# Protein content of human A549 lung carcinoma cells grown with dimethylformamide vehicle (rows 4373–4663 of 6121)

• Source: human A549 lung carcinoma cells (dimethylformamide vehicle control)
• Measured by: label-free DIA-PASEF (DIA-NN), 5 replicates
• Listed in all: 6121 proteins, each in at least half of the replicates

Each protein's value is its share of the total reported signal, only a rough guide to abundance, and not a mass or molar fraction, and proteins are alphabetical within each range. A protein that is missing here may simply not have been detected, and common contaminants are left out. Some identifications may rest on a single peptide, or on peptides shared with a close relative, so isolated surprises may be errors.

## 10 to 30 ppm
gene	name
AAR2	Protein AAR2 homolog
ABHD2	Monoacylglycerol lipase ABHD2
ABTB3	Ankyrin repeat- and BTB/POZ domain-containing protein 3
ACADS	Short-chain specific acyl-CoA dehydrogenase, mitochondrial
ACTR1B	Beta-centractin
ACTR8	Actin-related protein 8
ACYP1	Acylphosphatase
ADH1C	Alcohol dehydrogenase 1C
ADPRS	ADP-ribosylhydrolase ARH3
AGPAT1	1-acyl-sn-glycerol-3-phosphate acyltransferase alpha
AK7	Adenylate kinase 7
ALG11	GDP-Man:Man(3)GlcNAc(2)-PP-Dol alpha-1,2-mannosyltransferase
ALG3	Dol-P-Man:Man(5)GlcNAc(2)-PP-Dol alpha-1,3-mannosyltransferase
ALG9	Alpha-1,2-mannosyltransferase ALG9
ANKRD17	Ankyrin repeat domain-containing protein 17
ANKS1A	Ankyrin repeat and SAM domain-containing protein 1A
ANKS6	Ankyrin repeat and SAM domain-containing protein 6
ANO10	Anoctamin-10
APOL2	Apolipoprotein L2
ARFRP1	ADP-ribosylation factor-related protein 1
ARID1A	AT-rich interactive domain-containing protein 1A
ARL15	ADP-ribosylation factor-like protein 15
ARL6	ADP-ribosylation factor-like protein 6
ARMC9	LisH domain-containing protein ARMC9
ASPHD1	Aspartate beta-hydroxylase domain-containing protein 1
ATR	Serine/threonine-protein kinase ATR
AXL	Tyrosine-protein kinase receptor UFO
BIRC2	Baculoviral IAP repeat-containing protein 2
BRD2	Bromodomain-containing protein 2
C9orf78	Splicing factor C9orf78
CAPN7	Calpain-7
CBFB	Core-binding factor subunit beta
CCDC43	Coiled-coil domain-containing protein 43
CCDC50	Coiled-coil domain-containing protein 50
CCDC51	Mitochondrial potassium channel
CCNY	Cyclin-Y
CDAN1	Codanin-1
CDK5RAP2	CDK5 regulatory subunit-associated protein 2
CDK7	Cyclin-dependent kinase 7
CDKAL1	Threonylcarbamoyladenosine tRNA methylthiotransferase
CEBPB	CCAAT/enhancer-binding protein beta
CENPX	Centromere protein X
CERT1	Ceramide transfer protein
CFAP418	Cilia- and flagella-associated protein 418
CFDP1	Craniofacial development protein 1
CHAMP1	Chromosome alignment-maintaining phosphoprotein 1
CHCHD4	Mitochondrial intermembrane space import and assembly protein 40
CIAO3	Cytosolic iron-sulfur assembly component 3
CIT	Citron Rho-interacting kinase
CLCN7	H(+)/Cl(-) exchange transporter 7
CLIC5	Chloride intracellular channel protein 5
CNOT11	CCR4-NOT transcription complex subunit 11
CNOT2	CCR4-NOT transcription complex subunit 2
CNPY3	Protein canopy homolog 3
COG3	Conserved oligomeric Golgi complex subunit 3
COG4	Conserved oligomeric Golgi complex subunit 4
COMMD8	COMM domain-containing protein 8
CPT2	Carnitine O-palmitoyltransferase 2, mitochondrial
CRELD2	Protein disulfide isomerase CRELD2
CRIP1	Cysteine-rich protein 1
CSNK1G2	Casein kinase I isoform gamma-2
CTDP1	RNA polymerase II subunit A C-terminal domain phosphatase
CTR9	RNA polymerase-associated protein CTR9 homolog
CUL5	Cullin-5
CXADR	Coxsackievirus and adenovirus receptor
D2HGDH	D-2-hydroxyglutarate dehydrogenase, mitochondrial
DCAF1	DDB1- and CUL4-associated factor 1
DCBLD2	Discoidin, CUB and LCCL domain-containing protein 2
DCUN1D1	DCN1-like protein
DDI2	Protein DDI1 homolog 2
DDX49	Probable ATP-dependent RNA helicase DDX49
DDX59	Probable ATP-dependent RNA helicase DDX59
DIAPH3	Protein diaphanous homolog 3
DIP2B	Disco-interacting protein 2 homolog B
DMTN	Dematin
DNAAF10	Dynein axonemal assembly factor 10
DPH1	2-(3-amino-3-carboxypropyl)histidine synthase subunit 1
DPH2	2-(3-amino-3-carboxypropyl)histidine synthase subunit 2
DRAP1	Dr1-associated corepressor
DYNC2H1	Cytoplasmic dynein 2 heavy chain 1
DYNLT1	Dynein light chain Tctex-type 1
EAPP	E2F-associated phosphoprotein
ECT2	Protein ECT2
EDRF1	Erythroid differentiation-related factor 1
EEA1	Early endosome antigen 1
EML1	Echinoderm microtubule-associated protein-like 1
EOGT	EGF domain-specific O-linked N-acetylglucosamine transferase
EP300	Histone acetyltransferase p300
ERI3	ERI1 exoribonuclease 3
EXOC1	Exocyst complex component 1
EXT2	Exostosin-2
FAM118A	Protein FAM118A
FAM83H	Protein FAM83H
FAM98C	Protein FAM98C
FAR1	Fatty acyl-CoA reductase 1
FASTKD2	FAST kinase domain-containing protein 2, mitochondrial
FBXO7	F-box only protein 7
FCHO2	F-BAR domain only protein 2
FMNL2	Formin-like protein 2
FOXA2	Hepatocyte nuclear factor 3-beta
FOXRED1	FAD-dependent oxidoreductase domain-containing protein 1
FTL	Ferritin light chain
GALNT4	Polypeptide N-acetylgalactosaminyltransferase 4
GDA	Guanine deaminase
GID8	Glucose-induced degradation protein 8 homolog
GLT8D1	Glycosyltransferase 8 domain-containing protein 1
GMPR2	GMP reductase 2
GOLGA3	Golgin subfamily A member 3
GOLIM4	Golgi integral membrane protein 4
GPAT3	Glycerol-3-phosphate acyltransferase 3
GPAT4	Glycerol-3-phosphate acyltransferase 4
GPATCH1	G patch domain-containing protein 1
GPD1L	Glycerol-3-phosphate dehydrogenase 1-like protein
GPHN	Gephyrin
GTPBP1	GTP-binding protein 1
GTPBP3	5-taurinomethyluridine-[tRNA] synthase subunit GTPB3, mitochondrial
H3BN98	40S ribosomal protein S15a
HDAC6	Protein deacetylase HDAC6
HIBCH	3-hydroxyisobutyryl-CoA hydrolase, mitochondrial
HMGCL	Hydroxymethylglutaryl-CoA lyase, mitochondrial
HPDL	4-hydroxyphenylpyruvate dioxygenase-like protein
HSD17B7	3-keto-steroid reductase/17-beta-hydroxysteroid dehydrogenase 7
IDH3G	Isocitrate dehydrogenase [NAD] subunit, mitochondrial
IFI16	Gamma-interferon-inducible protein 16
IFT81	Intraflagellar transport protein 81 homolog
IKBKB	Inhibitor of nuclear factor kappa-B kinase subunit beta
IMPDH1	Inosine-5'-monophosphate dehydrogenase 1
INA	Alpha-internexin
INPP4A	Inositol polyphosphate-4-phosphatase type I A
INTS6	Integrator complex subunit 6
IQGAP3	Ras GTPase-activating-like protein IQGAP3
ITPR1	Inositol 1,4,5-trisphosphate-gated calcium channel ITPR1
IVD	Isovaleryl-CoA dehydrogenase, mitochondrial
JMJD1C	Probable JmjC domain-containing histone demethylation protein 2C
KAT8	Histone acetyltransferase KAT8
KCT2	Keratinocyte-associated transmembrane protein 2
KIF22	Kinesin-like protein
KIF4A	Chromosome-associated kinesin KIF4A
KLHDC4	Kelch domain-containing protein 4
LAMA5	Laminin subunit alpha-5
LARP1B	La-related protein 1B
LMBR1	Limb development membrane protein 1
LMF1	Lipase maturation factor 1
LONP2	Lon protease homolog 2, peroxisomal
LRP1	Prolow-density lipoprotein receptor-related protein 1
LRP6	Low-density lipoprotein receptor-related protein 6
LRRFIP2	Leucine-rich repeat flightless-interacting protein 2
LUZP1	Leucine zipper protein 1
MAN2B1	Lysosomal alpha-mannosidase
MAP3K2	Mitogen-activated protein kinase kinase kinase 2
MAP7D2	MAP7 domain-containing protein 2
MCM3AP	Germinal-center associated nuclear protein
MDC1	Mediator of DNA damage checkpoint protein 1
MED15	Mediator of RNA polymerase II transcription subunit 15
MED30	Mediator of RNA polymerase II transcription subunit 30
METTL14	N(6)-adenosine-methyltransferase non-catalytic subunit METTL14
MFAP1	Microfibrillar-associated protein 1
MOCOS	Molybdenum cofactor sulfurase
MRM2	rRNA methyltransferase 2, mitochondrial
MSRB2	Methionine-R-sulfoxide reductase B2, mitochondrial
MTFP1	Mitochondrial fission process protein 1
MTR	Methionine synthase
MTX3	Metaxin-3
MVB12A	Multivesicular body subunit 12A
MYCBP2	E3 ubiquitin-protein ligase MYCBP2
MYO5C	Unconventional myosin-Vc
N4BP2	NEDD4-binding protein 2
NAT1	Arylamine N-acetyltransferase 1
NBEAL2	Neurobeachin-like protein 2
NCALD	Neurocalcin-delta
NCK1	SH2/SH3 adapter protein NCK1
NCOA3	Nuclear receptor coactivator 3
NCOA7	Nuclear receptor coactivator 7
NDC1	Nucleoporin NDC1
NELFA	Negative elongation factor A
NF2	Merlin
NOL4L	Nucleolar protein 4-like
NOVA1	RNA-binding protein Nova-1
NSUN5	28S rRNA (cytosine-C(5))-methyltransferase
NT5DC2	5'-nucleotidase domain-containing protein 2
ORC3	Origin recognition complex subunit 3
OSBPL11	Oxysterol-binding protein-related protein 11
OXA1L	Mitochondrial inner membrane protein OXA1L
PAM16	Coronin
PARS2	Probable proline--tRNA ligase, mitochondrial
PCIF1	mRNA (2'-O-methyladenosine-N(6)-)-methyltransferase
PDK3	[Pyruvate dehydrogenase (acetyl-transferring)] kinase isozyme 3, mitochondrial
PERP	p53 apoptosis effector related to PMP-22
PEX5	Peroxisomal targeting signal 1 receptor
PHF3	PHD finger protein 3
PHIP	PH-interacting protein
PHKA1	Phosphorylase b kinase regulatory subunit alpha, skeletal muscle isoform
PHRF1	PHD and RING finger domain-containing protein 1
PLCB1	1-phosphatidylinositol 4,5-bisphosphate phosphodiesterase beta-1
PLCB4	1-phosphatidylinositol 4,5-bisphosphate phosphodiesterase beta-4
PLEKHA6	Pleckstrin homology domain-containing family A member 6
PLGRKT	Plasminogen receptor (KT)
POLG2	DNA polymerase subunit gamma-2
POLR2D	DNA-directed RNA polymerase II subunit RPB4
POLR2G	DNA-directed RNA polymerase II subunit RPB7
POMP	Proteasome maturation protein
PPIL4	Peptidyl-prolyl cis-trans isomerase-like 4
PPP1R12C	Protein phosphatase 1 regulatory subunit 12C
PPP2R5A	Serine/threonine-protein phosphatase 2A 56 kDa regulatory subunit alpha isoform
PPP3R1	Calcineurin subunit B type 1
PRAG1	Inactive tyrosine-protein kinase PRAG1
PRKCI	Protein kinase C iota type
PTPRM	Receptor-type tyrosine-protein phosphatase mu
PXN	Paxillin
QRICH1	Transcriptional regulator QRICH1
QRSL1	Glutamyl-tRNA(Gln) amidotransferase subunit A, mitochondrial
RAB23	Ras-related protein Rab-23
RAP2B	Ras-related protein Rap-2b
RASSF2	Ras association domain-containing protein 2
RBM24	RNA-binding protein 24
RBM6	RNA-binding protein 6
RECK	Reversion-inducing cysteine-rich protein with Kazal motifs
RNF114	E3 ubiquitin-protein ligase RNF114
ROCK1	Rho-associated protein kinase 1
RPIA	Ribose-5-phosphate isomerase
RRAGC	Ras-related GTP-binding protein C
RRN3	RNA polymerase I-specific transcription initiation factor RRN3
RRP15	RRP15-like protein
RTN4RL2	Reticulon-4 receptor-like 2
SCPEP1	Retinoid-inducible serine carboxypeptidase
SCYL2	SCY1-like protein 2
SDC1	Syndecan-1
SHANK2	SH3 and multiple ankyrin repeat domains protein 2
SIK3	Serine/threonine-protein kinase SIK3
SIRT5	NAD-dependent protein deacylase sirtuin-5, mitochondrial
SKA3	Spindle and kinetochore-associated protein 3
SLC25A52	Mitochondrial nicotinamide adenine dinucleotide transporter SLC25A52
SLC25A6	ADP/ATP translocase 3
SLC49A4	Solute carrier family 49 member 4
SMARCAL1	SWI/SNF-related matrix-associated actin-dependent regulator of chromatin subfamily A-like protein 1
SMARCD1	SWI/SNF-related matrix-associated actin-dependent regulator of chromatin subfamily D member 1
SNX14	Sorting nexin-14
SOCS6	Suppressor of cytokine signaling 6
SPART	Spartin
SPATS2	Spermatogenesis-associated serine-rich protein 2
SPEN	Msx2-interacting protein
SPTLC2	Serine palmitoyltransferase 2
SREK1	Splicing regulatory glutamine/lysine-rich protein 1
STAG1	Cohesin subunit SA-1
STEAP2	Metalloreductase STEAP2
SYT1	Synaptotagmin-1
SZT2	KICSTOR complex protein SZT2
TASOR	Protein TASOR
TBC1D4	TBC1 domain family member 4
TBC1D7	TBC1 domain family member 7
TEFM	Transcription elongation factor, mitochondrial
TENT4B	Terminal nucleotidyltransferase 4B
THNSL1	Threonine synthase-like 1
TIPIN	TIMELESS-interacting protein
TLE3	Transducin-like enhancer protein 3
TLK2	Serine/threonine-protein kinase tousled-like 2
TMBIM1	Protein lifeguard 3
TMED8	Protein TMED8
TMEM160	Transmembrane protein 160
TMEM201	Transmembrane protein 201
TMEM263	Transmembrane protein 263
TNFRSF10A	Tumor necrosis factor receptor superfamily member 10A
TNIP1	TNFAIP3-interacting protein 1
TPPP3	Tubulin polymerization-promoting protein family member 3
TRABD	TraB domain-containing protein
TRADD	Tumor necrosis factor receptor type 1-associated DEATH domain protein
TRAPPC9	Trafficking protein particle complex subunit 9
TRIM32	E3 ubiquitin-protein ligase TRIM32
TRIM4	E3 ubiquitin-protein ligase TRIM4
TRIR	Telomerase RNA component interacting RNase
TRMT1	tRNA (guanine(26)-N(2))-dimethyltransferase
TSR3	18S rRNA aminocarboxypropyltransferase
TTC28	Tetratricopeptide repeat protein 28
TUT7	Terminal uridylyltransferase 7
TYK2	Non-receptor tyrosine-protein kinase TYK2
UBA5	Ubiquitin-like modifier-activating enzyme 5
UBE3B	Ubiquitin-protein ligase E3B
UFSP2	Ufm1-specific protease 2
UNC13D	Protein unc-13 homolog D
USP19	Ubiquitin carboxyl-terminal hydrolase 19
VCPIP1	Deubiquitinating protein VCPIP1
VMA22	Vacuolar ATPase assembly protein VMA22
WDR45B	WD repeat domain phosphoinositide-interacting protein 3
WDR48	WD repeat-containing protein 48
YES1	Tyrosine-protein kinase Yes
YIPF2	Protein YIPF2
ZC3H13	Zinc finger CCCH domain-containing protein 13
ZFAND1	AN1-type zinc finger protein 1
ZFP91	E3 ubiquitin-protein ligase ZFP91
ZMYND8	Zinc finger MYND-type containing 8
ZNF592	Zinc finger protein 592